Title: RCAN1 (Calcipressin-1) in Homo sapiens

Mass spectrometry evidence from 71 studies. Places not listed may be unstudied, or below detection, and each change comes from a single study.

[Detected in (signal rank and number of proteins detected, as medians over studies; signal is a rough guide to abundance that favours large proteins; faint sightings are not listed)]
- brain: #2100 of 5500 (2 studies, 1300 to 2800)
- temporal cortex: #2000 of 4800 (2 studies, 1900 to 2000)
- motor cortex: #1600 of 3000 (1 study)
- substantia nigra: #2000 of 5000 (2 studies, 2000 to 2100)
- CA1 region of hippocampus: #2200 of 5300 (1 study)
- articular chondrocytes: #2700 of 7200 (1 study)
- iPSC-derived dopaminergic neurons: #2900 of 8800 (1 study)
- middle temporal gyrus: #1800 of 3200 (1 study)
- frontal cortex: #2400 of 5300 (2 studies, 1700 to 3000)
- cortical organoids: #2600 of 5500 (2 studies, 2000 to 3200)
- hippocampus: #2300 of 4200 (3 studies, 2100 to 2700)
- sensorimotor cortex: #2000 of 3200 (1 study)
- entorhinal cortex: #2500 of 4800 (1 study)
- perirhinal cortex: #2500 of 4900 (1 study)
- white matter: #2200 of 3600 (1 study)
- hippocampal graft (Homo sapiens with Mus musculus): #3400 of 7600 (1 study)
- PC-3 cells: #3700 of 9000 (1 study)
- dentate gyrus: #2800 of 4900 (1 study)
- glioblastoma: #3800 of 8300 (2 studies, 3500 to 4200)
- LS180 cells: #4500 of 11000 (1 study)
- iPSC-derived midbrain dopaminergic neurons: #3600 of 6800 (2 studies, 3500 to 3600)
- neurons: #3300 of 5800 (1 study)
- MM.1S cells: #3900 of 6900 (2 studies, 3400 to 4400)
- double-positive cells: #3800 of 5800 (1 study)
- cerebral cortex: #3800 of 5600 (3 studies, 3400 to 4100)
- Jurkat cells: #4500 of 7600 (2 studies, 3500 to 5400)
- MD55A3 cells: #4600 of 7700 (1 study)
- H460 cells: #4400 of 6500 (1 study)
- prefrontal cortex: #5300 of 8500 (1 study)
- synovial membrane: #4800 of 7000 (1 study)
- HAP1 cells: #5000 of 7100 (1 study)
- HEK293T cells: #5700 of 9200 (2 studies, 5600 to 5900)
- NCI-H660 cells: #5800 of 9500 (1 study)
- HEK293 cells: #5700 of 9000 (4 studies, 5700 to 6100)
- iPSC-derived macrophages: #5800 of 9100 (1 study)
- MDA-MB-468 cells: #6600 of 11000 (1 study)
- LNCaP cells: #6200 of 8800 (1 study)

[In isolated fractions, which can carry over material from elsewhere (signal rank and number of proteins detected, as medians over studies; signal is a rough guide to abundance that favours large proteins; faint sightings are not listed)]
- angular gyrus, sarkosyl-insoluble fraction: #2100 of 7500 (1 study)

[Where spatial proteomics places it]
- cytosol: HEK293 cells, SGBS preadipocytes
- cytosol, including cytoskeleton: U251 cells

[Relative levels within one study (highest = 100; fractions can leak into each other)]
- haematopoietic and lymphoid cancer cell lines 100, pleura cancer cell lines 75, central nervous system cancer cell lines 69, skin cancer cell lines 67, down to thyroid cancer cells 34
- HCC70 cells 100, HCC1937 cells 88, HCC1954 cells 84, BT-549 cells 84, down to MCF7 cells 38
- BT-20 cells 100, T47D cells 42, HCC1419 cells 39, SUM149PT cells 38, down to MCF7 cells 20
- Kasumi-2 cells 100, NALL-1 cells 96, COG-LL-319h cells 72, MHH-CALL-3 cells 71, down to MOLT-14 cells 13

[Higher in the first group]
- 10-week cortical organoids differentiated from human induced pluripotent stem cells vs human induced pluripotent stem cells (UCLiOO017-A-1 line); cortical organoids (IDMA medium) vs undifferentiated iPSCs: quantified only in IDMA organoid (n=3)
- 10-week cortical organoids differentiated from human induced pluripotent stem cells vs human induced pluripotent stem cells (UCLiOO017-A-1 line); cortical organoids (BrainPhys medium) vs undifferentiated iPSCs: quantified only in BrainPhys organoid (n=3)
- subcellular fractions of human fibroblast cells; Sendai virus infection vs uninfected: 1.5-fold (n=3)
- human HCT-116 colon cancer cells; CB039 (24 h) vs DMSO: 2.4-fold (n=4)
- human HCT-116 colon cancer cells; CB093 (24 h) vs DMSO: 3.1-fold (n=4)
- human HFFF-TERT fibroblasts; MG132 (from 2 h after infection) vs no MG132, in vaccinia virus infection at 12 h: 2.8-fold (n=3)
- human HT-1080 fibrosarcoma cells; elesclomol with CuCl2 vs vehicle (DMSO): 1.6-fold (n=3)
- human Huh7 hepatoma cells; 10 mM FAC vs untreated: 1.5-fold (n=4)
- human Huh7 hepatoma cells; 10 mM FAC with copper vs untreated: 1.7-fold (n=4)
- proliferative early-passage human IMR90 lung fibroblasts; Inflachromene (5 days) vs untreated: 1.9-fold (n=3)
- proliferative early-passage human IMR90 lung fibroblasts; hydrogen peroxide (2 h, lysed 24 h later) vs untreated: 1.7-fold (n=3)
- human IMR90 lung fibroblasts; replicative senescence vs proliferative cells: 1.5-fold (n=4)
- human IMR90 lung fibroblasts; 8 uM Bortezomib (4 h) vs untreated, proliferative cells: 3.2-fold (n=4)
- human IMR90 lung fibroblasts; 8 uM Bortezomib (4 h) vs untreated, senescent cells: 2.8-fold (n=4)
- human hiPSC-derived Ngn2-induced neurons vs human hiPSCs; Ngn2-induced neurons (18 days) vs hiPSCs: quantified only in iN neurons (n=2)
- H9 human embryonic stem cells differentiating into induced neurons by NGN2 induction; day 1 vs day 0 of neuronal differentiation: 2.2-fold (n=2)
- H9 human embryonic stem cells differentiating into induced neurons by NGN2 induction; day 2 vs day 0 of neuronal differentiation: 3-fold (n=2)
- H9 human embryonic stem cells differentiating into induced neurons by NGN2 induction; day 4 vs day 0 of neuronal differentiation: 2-fold (n=2)
- H9 human embryonic stem cells differentiating into induced neurons by NGN2 induction; day 6 vs day 0 of neuronal differentiation: 2.1-fold (n=2); this study has 3 more such comparisons
- human iPSC-derived endothelial cells vs human induced pluripotent stem cells; iPSC-derived endothelial cells (day 21) vs undifferentiated iPSCs: quantified only in iEC (n=3)
- human KOLF2.1J iPSCs differentiated into neurons in culture; day 21 of neuronal differentiation vs undifferentiated iPSCs: 1.7-fold (n=5)
- human Ff-I01 iPSCs differentiated into hepatocyte-like cells in 2D culture; day 21 of differentiation vs day 0 iPSCs: 15-fold (n=3)
- human K029A melanoma cells; chronic BRAF-inhibitor resistant vs parental, both DMSO-treated: 3.3-fold (n=3)
- human NCI-H510 small cell lung cancer cells with doxycycline-inducible ONECUT2; ONECUT2 induction with doxycycline vs uninduced: 2.9-fold (n=4)
- human ReNcell neural stem cells differentiated into neurons; day 8 vs day 0 of neuronal induction, 2D culture: 1.4-fold (n=2)
- human ReNcell neural stem cells differentiated into neurons; day 18 vs day 0 of neuronal induction, 2D culture: 2.8-fold (n=2)
- human ReNcell neural stem cells differentiated into neurons; day 18 vs day 0 of neuronal induction, 3D culture: 1.5-fold (n=2)
- in vitro differentiated human SGBS adipocytes; 10 µM TBBPA vs DMSO (8 days): 1.5-fold (n=4)
- in vitro differentiated human SGBS adipocytes; 10 µM TCBPA vs DMSO (8 days): 2-fold (n=4)
- intact dorsal forebrain-enriched telencephalic organoids grown from human H9 embryonic stem cells; day 60 vs day 40: 2.3-fold (n=3)
- intact dorsal forebrain-enriched telencephalic organoids grown from human H9 embryonic stem cells; day 90 vs day 60: 2.1-fold (n=3)

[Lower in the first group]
- human HFFF-TERT fibroblasts; vaccinia virus 18 h vs 18 h mock: 1.5-fold (n=3)
- human HFFF-TERT fibroblasts; vaccinia virus vs mock, both with AraC for 6 h: 1.4-fold (n=3)
- human IMR90 lung fibroblasts; replicative senescent vs proliferative cells: 1.9-fold (n=4)
- human induced pluripotent stem cells 201B7 vs human dermal fibroblasts HDF1388 in culture; iPSC 201B7 vs parental dermal fibroblasts: quantified only in Fibroblasts (n=3)
- human SW1222 colorectal cancer cells; hypoxia vs normoxia, both at pH 7.4: 3.6-fold (n=3)
- human U1 promonocytic cells latently infected with HIV-1; DON vs untreated: 1.4-fold (n=3)
- human U1 promonocytic cells latently infected with HIV-1; DON plus prostratin vs untreated: 1.6-fold (n=3)

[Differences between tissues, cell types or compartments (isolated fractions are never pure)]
- Homo sapiens; hSYN1::dTomato+ neurons vs SOX2::EGFP+ progenitors at day 60: 4.5-fold higher (n=3)
- Homo sapiens; hSYN1::dTomato+ neurons vs SOX2::EGFP+ progenitors at day 90: 2.2-fold higher (n=3)
- Homo sapiens; hSYN1::dTomato+ neurons vs SOX2::EGFP+ progenitors at day 120: 1.8-fold higher (n=3)

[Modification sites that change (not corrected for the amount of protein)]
- S163 phosphorylation (P53805): human RPE-1 retinal pigment epithelial cells; DYRK1A(WT)-SFB overexpression vs parental: 1.4-fold lower (n=4)
- S163 phosphorylation (P53805): human RPE-1 retinal pigment epithelial cells; kinase-dead DYRK1A(K188R)-SFB vs wild-type DYRK1A-SFB overexpression: 1.6-fold higher (n=4)
- S163 and/or S167 phosphorylation (P53805): differentiated human SGBS adipocytes at day 12; 2 µM rosiglitazone vs solvent control: quantified only in rosiglitazone (n=4)
- S163 and/or S167 phosphorylation (P53805): differentiated human SGBS adipocytes at day 12 vs human SGBS preadipocytes; differentiated adipocytes (solvent) vs preadipocytes: quantified only in preadipocytes (n=4)
- S167 phosphorylation (P53805): human RPE-1 retinal pigment epithelial cells; DYRK1A(WT)-SFB overexpression vs parental: 1.4-fold lower (n=4)
- S167 phosphorylation (P53805): human RPE-1 retinal pigment epithelial cells; kinase-dead DYRK1A(K188R)-SFB vs wild-type DYRK1A-SFB overexpression: 1.6-fold higher (n=4)